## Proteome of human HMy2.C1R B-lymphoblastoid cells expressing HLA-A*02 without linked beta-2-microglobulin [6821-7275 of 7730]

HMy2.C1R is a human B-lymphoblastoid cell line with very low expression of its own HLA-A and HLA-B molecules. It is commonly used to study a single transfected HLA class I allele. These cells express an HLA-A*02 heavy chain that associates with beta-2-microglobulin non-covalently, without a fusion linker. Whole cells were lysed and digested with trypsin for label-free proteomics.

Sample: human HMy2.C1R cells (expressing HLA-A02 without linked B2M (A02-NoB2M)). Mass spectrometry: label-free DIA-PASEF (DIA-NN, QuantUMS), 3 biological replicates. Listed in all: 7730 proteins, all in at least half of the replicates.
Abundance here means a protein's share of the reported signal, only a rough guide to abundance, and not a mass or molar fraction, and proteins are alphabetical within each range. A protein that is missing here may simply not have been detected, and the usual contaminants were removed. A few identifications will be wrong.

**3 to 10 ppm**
symbol,protein name
AASS,"Alpha-aminoadipic semialdehyde synthase, mitochondrial"
ADAM15,Disintegrin and metalloproteinase domain-containing protein 15
ADAM8,Disintegrin and metalloproteinase domain-containing protein 8
ADARB1,Double-stranded RNA-specific editase 1
ADAT2,tRNA-specific adenosine deaminase 2
ADIPOR1,Adiponectin receptor protein 1
AEBP2,Zinc finger protein AEBP2
AFF1,AF4/FMR2 family member 1
AGGF1,Angiogenic factor with G patch and FHA domains 1
AGRN,Agrin
AK1,Adenylate kinase isoenzyme 1
AMMECR1L,AMMECR1-like protein
AMY1B/AMY1C/AMY1A/…,Alpha-amylase 1B
ANAPC11,Anaphase-promoting complex subunit 11
ANGEL1,Protein angel homolog 1
ANKRD39,Ankyrin repeat domain-containing protein 39
ANKRD40,Ankyrin repeat domain-containing protein 40
AP1AR,AP-1 complex-associated regulatory protein
AP1S3,AP-1 complex subunit sigma-3
AP5M1,AP-5 complex subunit mu-1
ARL15,ADP-ribosylation factor-like protein 15
ARMC7,Armadillo repeat-containing protein 7
ASXL1,Polycomb group protein ASXL1
ATAD5,ATPase family AAA domain-containing protein 5
ATF3,Cyclic AMP-dependent transcription factor ATF-3
ATG2A,Autophagy-related protein 2 homolog A
ATP11A,Phospholipid-transporting ATPase IH
AUTS2,Autism susceptibility gene 2 protein
B3GALT6,"Beta-1,3-galactosyltransferase 6"
B4GALT3,"Beta-1,4-galactosyltransferase 3"
B4GALT5,"Beta-1,4-galactosyltransferase 5"
BACH1,Transcription regulator protein BACH1
BCAR3,Breast cancer anti-estrogen resistance protein 3
BCOR,BCL-6 corepressor
BICRA,BRD4-interacting chromatin-remodeling complex-associated protein
BLTP3A,Bridge-like lipid transfer protein family member 3A
BRF2,Transcription factor IIIB 50 kDa subunit
BRWD1,Bromodomain and WD repeat-containing protein 1
C15orf39,Uncharacterized protein C15orf39
C18orf32,UPF0729 protein C18orf32
C1orf21,Uncharacterized protein C1orf21
C1orf43,Protein C1orf43
C4orf33,UPF0462 protein C4orf33
C6orf47,Uncharacterized protein C6orf47
C6orf89,Bombesin receptor-activated protein C6orf89
C7orf25,UPF0415 protein C7orf25
CAMSAP2,Calmodulin-regulated spectrin-associated protein 2
CAPN15,Calpain-15
CCDC61,Centrosomal protein CCDC61
CCDC77,Coiled-coil domain-containing protein 77
CCP110,Centriolar coiled-coil protein of 110 kDa
CD109,CD109 antigen
CDIN1,CDAN1-interacting nuclease 1
CDK11A,Cyclin-dependent kinase 11A
CDK19,Cyclin-dependent kinase 19
CENPX,Centromere protein X
CEP57,Centrosomal protein of 57 kDa
CEP63,Centrosomal protein of 63 kDa
CEP83,Centrosomal protein of 83 kDa
CEP85L,Centrosomal protein of 85 kDa-like
CEP97,Centrosomal protein of 97 kDa
CES2,Cocaine esterase
CFLAR,CASP8 and FADD-like apoptosis regulator
CHKA,Choline kinase alpha
CHPF,Chondroitin sulfate synthase 2
CHPF2,Chondroitin sulfate glucuronyltransferase
CHSY1,Chondroitin sulfate synthase 1
CIC,Protein capicua homolog
CLCN6,H(+)/Cl(-) exchange transporter 6
CNEP1R1,Nuclear envelope phosphatase-regulatory subunit 1
COX11,"Cytochrome c oxidase assembly protein COX11, mitochondrial"
CTSO,Cathepsin O
CUL9,Cullin-9
CYB561A3,Lysosomal membrane ascorbate-dependent ferrireductase CYB561A3
CYP2U1,Cytochrome P450 2U1
CYP4V2,Cytochrome P450 4V2
CYTH2,Cytohesin-2
DAP,Death-associated protein 1
DCUN1D4,DCN1-like protein 4
DDX60L,Probable ATP-dependent RNA helicase DDX60-like
DEF8,Differentially expressed in FDCP 8 homolog
DENND6A,Protein DENND6A
DERL2,Derlin-2
DHRS1,Dehydrogenase/reductase SDR family member 1
DNAJC12,DnaJ homolog subfamily C member 12
DNAJC14,DnaJ homolog subfamily C member 14
DOCK9,Dedicator of cytokinesis protein 9
DUSP14,Dual specificity protein phosphatase 14
DUSP16,Dual specificity protein phosphatase 16
E2F3,Transcription factor E2F3
EDEM2,ER degradation-enhancing alpha-mannosidase-like protein 2
EEIG2,EEIG family member 2
EEPD1,Endonuclease/exonuclease/phosphatase family domain-containing protein 1
ENDOG,"Endonuclease G, mitochondrial"
ENTR1,Endosome-associated-trafficking regulator 1
EOLA1/EOLA2,Protein EOLA1
EPC1,Enhancer of polycomb homolog 1
EPC2,Enhancer of polycomb homolog 2
ERF,ETS domain-containing transcription factor ERF
ESPL1,Separin
ESRRA,Steroid hormone receptor ERR1
ETFRF1,Electron transfer flavoprotein regulatory factor 1
ETV3,ETS translocation variant 3
EXT2,Exostosin-2
EXTL2,Exostosin-like 2
FAM117A,Protein FAM117A
FAM177A1,Protein FAM177A1
FAM193A,Protein FAM193A
FAM3A,Protein FAM3A
FAM83D,Protein FAM83D
FAM8A1,Protein FAM8A1
FANCA,Fanconi anemia group A protein
FARP1,"FERM, ARHGEF and pleckstrin domain-containing protein 1"
FARP2,"FERM, ARHGEF and pleckstrin domain-containing protein 2"
FBH1,F-box DNA helicase 1
FBXO11,F-box only protein 11
FERMT2,Fermitin family homolog 2
FGD6,"FYVE, RhoGEF and PH domain-containing protein 6"
FGF2,Fibroblast growth factor 2
FGGY,FGGY carbohydrate kinase domain-containing protein
FIGNL1,Fidgetin-like protein 1
FKTN,Ribitol-5-phosphate transferase FKTN
FRRS1,Ferric-chelate reductase 1
FUNDC1,FUN14 domain-containing protein 1
FUOM,Fucose mutarotase
FZR1,Fizzy-related protein homolog
GARRE1,Granule associated Rac and RHOG effector protein 1
GGCX,Vitamin K-dependent gamma-carboxylase
GGT7,Glutathione hydrolase 7
GIMAP5,GTPase IMAP family member 5
GIMAP8,GTPase IMAP family member 8
GMNN,Geminin
GNB5,Guanine nucleotide-binding protein subunit beta-5
GOLGA1,Golgin subfamily A member 1
GORASP1,Golgi reassembly-stacking protein 1
GPBP1L1,Vasculin-like protein 1
GPC6,Glypican-6
GRAMD2B,GRAM domain-containing protein 2B
GRK3,G protein-coupled receptor kinase 3
GRN,Progranulin
GSDMA,Gasdermin-A
GSTA3,Glutathione S-transferase A3
GSTM3,Glutathione S-transferase Mu 3
GTF3A,Transcription factor IIIA
HAGHL,Hydroxyacylglutathione hydrolase-like protein
HASPIN,Serine/threonine-protein kinase haspin
HCFC2,Host cell factor 2
HDAC10,Polyamine deacetylase HDAC10
HEATR5A,HEAT repeat-containing protein 5A
HEXD,Hexosaminidase D
HMBOX1,Homeobox-containing protein 1
HMGA2,High mobility group protein HMGI-C
HMGCR,3-hydroxy-3-methylglutaryl-coenzyme A reductase
HOXB9,Homeobox protein Hox-B9
HPS4,BLOC-3 complex member HPS4
HYCC2,Hyccin 2
HYKK,Hydroxylysine kinase
IDUA,Alpha-L-iduronidase
IFI44L,Interferon-induced protein 44-like
ILDR2,Immunoglobulin-like domain-containing receptor 2
ING3,Inhibitor of growth protein 3
INO80B,INO80 complex subunit B
INPP5A,Inositol polyphosphate-5-phosphatase A
IQGAP3,Ras GTPase-activating-like protein IQGAP3
ITFG2,KICSTOR complex protein ITFG2
ITGB3BP,Centromere protein R
ITPKB,Inositol-trisphosphate 3-kinase B
ITPRID2,Protein ITPRID2
ITPRIP,"Inositol 1,4,5-trisphosphate receptor-interacting protein"
JAG1,Protein jagged-1
JAM2,Junctional adhesion molecule B
JMJD7,Bifunctional peptidase and (3S)-lysyl hydroxylase JMJD7
KAT5,Histone acetyltransferase KAT5
KATNAL1,Katanin p60 ATPase-containing subunit A-like 1
KATNBL1,KATNB1-like protein 1
KBTBD2,Kelch repeat and BTB domain-containing protein 2
KCNA3,Potassium voltage-gated channel subfamily A member 3
KCT2,Keratinocyte-associated transmembrane protein 2
KIAA0513,Uncharacterized protein KIAA0513
KIF16B,Kinesin-like protein KIF16B
KIF1C,Kinesin-like protein KIF1C
KIZ,Centrosomal protein kizuna
KLHDC10,Kelch domain-containing protein 10
KYNU,Kynureninase
L3HYPDH,Trans-3-hydroxy-L-proline dehydratase
LAMC1,Laminin subunit gamma-1
LARP1B,La-related protein 1B
LCMT2,tRNA wybutosine-synthesizing protein 4
LIMK2,LIM domain kinase 2
LIN52,Protein lin-52 homolog
LMTK2,Serine/threonine-protein kinase LMTK2
LPIN2,Phosphatidate phosphatase LPIN2
LRRCC1,Leucine-rich repeat and coiled-coil domain-containing protein 1
LSM10,U7 snRNA-associated Sm-like protein LSm10
MAGI3,"Membrane-associated guanylate kinase, WW and PDZ domain-containing protein 3"
MAP3K3,Mitogen-activated protein kinase kinase kinase 3
MAPK7,Mitogen-activated protein kinase 7
MARCHF6,E3 ubiquitin-protein ligase MARCHF6
MBOAT2,Membrane-bound glycerophospholipid O-acyltransferase 2
MCL1,Induced myeloid leukemia cell differentiation protein Mcl-1
MCOLN2,Mucolipin-2
MDM1,Nuclear protein MDM1
METAP1D,"Methionine aminopeptidase 1D, mitochondrial"
METTL18,Histidine protein methyltransferase 1 homolog
METTL25,Probable methyltransferase-like protein 25
MEX3C,RNA-binding E3 ubiquitin-protein ligase MEX3C
MFSD12,Major facilitator superfamily domain-containing protein 12
MGAT3,"Beta-1,4-mannosyl-glycoprotein 4-beta-N-acetylglucosaminyltransferase"
MGAT4B,"Alpha-1,3-mannosyl-glycoprotein 4-beta-N-acetylglucosaminyltransferase B"
MIB2,E3 ubiquitin-protein ligase MIB2
MICALL2,MICAL-like protein 2
MIER3,Mesoderm induction early response protein 3
MIIP,Migration and invasion-inhibitory protein
MIS18A,Protein Mis18-alpha
MPLKIP,M-phase-specific PLK1-interacting protein
MR1,Major histocompatibility complex class I-related protein 1
MRS2,"Magnesium transporter MRS2 homolog, mitochondrial"
MRTFA,Myocardin-related transcription factor A
MSANTD4,Myb/SANT-like DNA-binding domain-containing protein 4
MSANTD7,Myb/SANT-like DNA-binding domain-containing protein 7
MTG1,Mitochondrial ribosome-associated GTPase 1
MTMR10,Myotubularin-related protein 10
MTRF1L,"Peptide chain release factor 1-like, mitochondrial"
MTRFR,Mitochondrial translation release factor in rescue
MUS81,Structure-specific endonuclease subunit MUS81
MYO19,Unconventional myosin-XIX
N4BP2L1,NEDD4-binding protein 2-like 1
NAF1,H/ACA ribonucleoprotein complex non-core subunit NAF1
NAIF1,Nuclear apoptosis-inducing factor 1
NBR1,Next to BRCA1 gene 1 protein
NCKAP5L,Nck-associated protein 5-like
NCOA2,Nuclear receptor coactivator 2
NDST2,Bifunctional heparan sulfate N-deacetylase/N-sulfotransferase 2
NFATC3,"Nuclear factor of activated T-cells, cytoplasmic 3"
NGRN,Neugrin
NOCT,Nocturnin
NOTCH1,Neurogenic locus notch homolog protein 1
NT5C1A,Cytosolic 5'-nucleotidase 1A
NUS1,Dehydrodolichyl diphosphate synthase complex subunit NUS1
OASL,2'-5'-oligoadenylate synthase-like protein
OBI1,ORC ubiquitin ligase 1
ODF2,Outer dense fiber protein 2
OFD1,Centriole and centriolar satellite protein OFD1
OGG1,N-glycosylase/DNA lyase
OPLAH,5-oxoprolinase
PAAT,ATPase PAAT
PACS2,Phosphofurin acidic cluster sorting protein 2
PAGR1,PAXIP1-associated glutamate-rich protein 1
PANK3,Pantothenate kinase 3
PDZD11,PDZ domain-containing protein 11
PELI1,E3 ubiquitin-protein ligase pellino homolog 1
PEX12,Peroxisome assembly protein 12
PEX13,Peroxisomal membrane protein PEX13
PHF1,PHD finger protein 1
PHF20,PHD finger protein 20
PHF21A,PHD finger protein 21A
PHRF1,PHD and RING finger domain-containing protein 1
PICK1,PRKCA-binding protein
PIGN,GPI ethanolamine phosphate transferase 1
PIGP,Phosphatidylinositol N-acetylglucosaminyltransferase subunit P
PIGQ,Phosphatidylinositol N-acetylglucosaminyltransferase subunit Q
PIK3IP1,Phosphoinositide-3-kinase-interacting protein 1
PIK3R3,Phosphatidylinositol 3-kinase regulatory subunit gamma
PIP4P2,"Type 2 phosphatidylinositol 4,5-bisphosphate 4-phosphatase"
PKNOX1,Homeobox protein PKNOX1
PNKD,Probable thioesterase PNKD
PNPLA2,Patatin-like phospholipase domain-containing protein 2
POC1B,POC1 centriolar protein homolog B
POSTN,Periostin
PPFIA3,Liprin-alpha-3
PPP1R15B,Protein phosphatase 1 regulatory subunit 15B
PPP2R3C,Serine/threonine-protein phosphatase 2A regulatory subunit B'' subunit gamma
PRELID3B,PRELI domain containing protein 3B
PRG4,Proteoglycan 4
PRIMPOL,DNA-directed primase/polymerase protein
PTPDC1,Protein tyrosine phosphatase domain-containing protein 1
PTPN18,Tyrosine-protein phosphatase non-receptor type 18
PWWP3A,PWWP domain-containing DNA repair factor 3A
QSER1,Glutamine and serine-rich protein 1
RAB3B,Ras-related protein Rab-3B
RAI14,Ankycorbin
RASGRP3,Ras guanyl-releasing protein 3
RASSF3,Ras association domain-containing protein 3
RAVER2,Ribonucleoprotein PTB-binding 2
RB1CC1,RB1-inducible coiled-coil protein 1
RCE1,CAAX prenyl protease 2
REPS2,RalBP1-associated Eps domain-containing protein 2
REXO1,RNA exonuclease 1 homolog
RGL2,Ral guanine nucleotide dissociation stimulator-like 2
RGPD5,RANBP2-like and GRIP domain-containing protein 5/6
RLF,Zinc finger protein Rlf
RNF130,E3 ubiquitin-protein ligase RNF130
RNF149,E3 ubiquitin-protein ligase RNF149
RNF166,E3 ubiquitin-protein ligase RNF166
RNF34,E3 ubiquitin-protein ligase RNF34
RNF41,E3 ubiquitin-protein ligase NRDP1
RNLS,Renalase
ROGDI,Protein rogdi homolog
RPGR,X-linked retinitis pigmentosa GTPase regulator
RPS6KA4,Ribosomal protein S6 kinase alpha-4
RPUSD4,"Pseudouridylate synthase RPUSD4, mitochondrial"
RTEL1,Regulator of telomere elongation helicase 1
RTTN,Rotatin
RWDD3,RWD domain-containing protein 3
RYBP,RING1 and YY1-binding protein
S100PBP,S100P-binding protein
SAP30L,Histone deacetylase complex subunit SAP30L
SAPCD2,Suppressor APC domain-containing protein 2
SASS6,Spindle assembly abnormal protein 6 homolog
SCAP,Sterol regulatory element-binding protein cleavage-activating protein
SDC1,Syndecan-1
SDCCAG8,Serologically defined colon cancer antigen 8
SDHAF1,"Succinate dehydrogenase assembly factor 1, mitochondrial"
SECISBP2,Selenocysteine insertion sequence-binding protein 2
SEL1L3,Protein sel-1 homolog 3
SENP6,Sentrin-specific protease 6
SENP7,Sentrin-specific protease 7
SENP8,Sentrin-specific protease 8
SERPINE2,Glia-derived nexin
SERPINI1,Neuroserpin
SEZ6L2,Seizure 6-like protein 2
SFN,14-3-3 protein sigma
SGSH,N-sulphoglucosamine sulphohydrolase
SH2B1,SH2B adapter protein 1
SH2B3,SH2B adapter protein 3
SH3BP2,SH3 domain-binding protein 2
SIMC1,SUMO-interacting motif-containing protein 1
SIRPG,Signal-regulatory protein gamma
SLAMF7,SLAM family member 7
SLC23A2,Solute carrier family 23 member 2
SLC25A16,Solute carrier family 25 member 16
SLC25A26,Mitochondrial S-adenosylmethionine carrier protein
SLC31A1,High affinity copper uptake protein 1
SLC35C2,Solute carrier family 35 member C2
SLC35E2B,Solute carrier family 35 member E2B
SLC38A9,Neutral amino acid transporter 9
SLC39A10,Zinc transporter ZIP10
SLC43A3,Equilibrative nucleobase transporter 1
SLC7A11,Cystine/glutamate transporter
SLC9A7,Sodium/hydrogen exchanger 7
SLX4,Structure-specific endonuclease subunit SLX4
SMAD5,Mothers against decapentaplegic homolog 5
SMCR8,Guanine nucleotide exchange protein SMCR8
SMPD1,Sphingomyelin phosphodiesterase
SMTN,Smoothelin
SNAPC3,snRNA-activating protein complex subunit 3
SNAPC5,snRNA-activating protein complex subunit 5
SNRNP35,U11/U12 small nuclear ribonucleoprotein 35 kDa protein
SOCS2,Suppressor of cytokine signaling 2
SPECC1L,Cytospin-A
SPINDOC,Spindlin interactor and repressor of chromatin-binding protein
SPRYD3,SPRY domain-containing protein 3
SRD5A3,Polyprenal reductase
ST7,Suppressor of tumorigenicity 7 protein
STARD3,StAR-related lipid transfer protein 3
STK16,Serine/threonine-protein kinase 16
STRADB,STE20-related kinase adapter protein beta
STS,Steryl-sulfatase
SUMF1,Formylglycine-generating enzyme
TAF1C,TATA box-binding protein-associated factor RNA polymerase I subunit C
TBC1D12,TBC1 domain family member 12
TBC1D14,TBC1 domain family member 14
TBC1D25,TBC1 domain family member 25
TBC1D8B,TBC1 domain family member 8B
TCEANC2,Transcription elongation factor A N-terminal and central domain-containing protein 2
TCIRG1,V-type proton ATPase 116 kDa subunit a 3
TEN1,CST complex subunit TEN1
TEPSIN,AP-4 complex accessory subunit Tepsin
TFAP4,Transcription factor AP-4
THUMPD2,U6 snRNA (guanine-N(2))-methyltransferase THUMPD2
TIGD2,Tigger transposable element-derived protein 2
TLCD1,TLC domain-containing protein 1
TLR1,Toll-like receptor 1
TLR10,Toll-like receptor 10
TMC8,Transmembrane channel-like protein 8
TMEM128,Transmembrane protein 128
TMEM129,E3 ubiquitin-protein ligase TM129
TMEM131,Transmembrane protein 131
TMEM179B,Transmembrane protein 179B
TMEM181,Transmembrane protein 181
TMEM248,Transmembrane protein 248
TMEM39A,Transmembrane protein 39A
TMEM62,Transmembrane protein 62
TMPPE,Transmembrane protein with metallophosphoesterase domain
TMUB2,Transmembrane and ubiquitin-like domain-containing protein 2
TNFRSF10A,Tumor necrosis factor receptor superfamily member 10A
TNFRSF10B,Tumor necrosis factor receptor superfamily member 10B
TNFRSF1B,Tumor necrosis factor receptor superfamily member 1B
TNRC18,Trinucleotide repeat-containing gene 18 protein
TNRC6A,Trinucleotide repeat-containing gene 6A protein
TOM1L2,TOM1-like protein 2
TOP1MT,"DNA topoisomerase I, mitochondrial"
TP53BP2,Apoptosis-stimulating of p53 protein 2
TP53I3,Quinone oxidoreductase PIG3
TPRG1L,Tumor protein p63-regulated gene 1-like protein
TPST1,Protein-tyrosine sulfotransferase 1
TPST2,Protein-tyrosine sulfotransferase 2
TRAF6,TNF receptor-associated factor 6
TRAF7,E3 ubiquitin-protein ligase TRAF7
TRIB3,Tribbles homolog 3
TRIM2,Tripartite motif-containing protein 2
TRIM47,E3 ubiquitin-protein ligase TRIM47
TRMT2B,tRNA (uracil-5-)-methyltransferase homolog B
TRNAU1AP,tRNA selenocysteine 1-associated protein 1
TROAP,Tastin
TRPM2,Transient receptor potential cation channel subfamily M member 2
TSPAN15,Tetraspanin-15
TTC14,Tetratricopeptide repeat protein 14
TTC21B,Tetratricopeptide repeat protein 21B
TTC7B,Tetratricopeptide repeat protein 7B
TTYH3,Protein tweety homolog 3
TUBD1,Tubulin delta chain
TUFT1,Tuftelin
TULP3,Tubby-related protein 3
UBALD2,UBA-like domain-containing protein 2
UBE2E1,Ubiquitin-conjugating enzyme E2 E1
UBE2Q2,Ubiquitin-conjugating enzyme E2 Q2
UGGT2,UDP-glucose:glycoprotein glucosyltransferase 2
UPF3A,Regulator of nonsense transcripts 3A
USP20,Ubiquitin carboxyl-terminal hydrolase 20
USP30,Ubiquitin carboxyl-terminal hydrolase 30
UVSSA,UV-stimulated scaffold protein A
VCPKMT,Protein N-lysine methyltransferase METTL21D
VPS37C,Vacuolar protein sorting-associated protein 37C
WASF1,Actin-binding protein WASF1
WASL,Actin nucleation-promoting factor WASL
WDR35,WD repeat-containing protein 35
WDR53,WD repeat-containing protein 53
WDR81,WD repeat-containing protein 81
WEE1,Wee1-like protein kinase
WFS1,Wolframin
WWC1,Protein KIBRA
WWOX,WW domain-containing oxidoreductase
XYLB,Xylulose kinase
ZBTB24,Zinc finger and BTB domain-containing protein 24
ZBTB33,Transcriptional regulator Kaiso
ZC3H3,Zinc finger CCCH domain-containing protein 3
ZDHHC17,Palmitoyltransferase ZDHHC17
ZFAND2B,AN1-type zinc finger protein 2B
ZFAND5,AN1-type zinc finger protein 5
ZFYVE1,Zinc finger FYVE domain-containing protein 1
ZMYM1,Zinc finger MYM-type protein 1
ZNF362,Zinc finger protein 362
ZNF428,Zinc finger protein 428
ZNF445,Zinc finger protein 445
ZNF460,Zinc finger protein 460
ZNF48,Zinc finger protein 48
ZNF507,Zinc finger protein 507
ZNF526,Zinc finger protein 526
ZNF646,Zinc finger protein 646
ZNF672,Zinc finger protein 672
ZNF7,Zinc finger protein 7
ZNF706,Zinc finger protein 706
ZRANB3,DNA annealing helicase and endonuclease ZRANB3
ZRSR2,U2 small nuclear ribonucleoprotein auxiliary factor 35 kDa subunit-related protein 2